NCU02385 THUMP domain-containing protein in Neurospora crassa

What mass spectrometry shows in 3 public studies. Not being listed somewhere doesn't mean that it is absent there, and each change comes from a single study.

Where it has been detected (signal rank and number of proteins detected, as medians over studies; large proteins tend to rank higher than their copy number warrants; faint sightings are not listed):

• conidia — rank 1400 of 3600 (1 study)
• mycelium — rank 1700 of 3600 (1 study)
• cultured cells — rank 1900 of 3200 (2 studies, 1500 to 2300)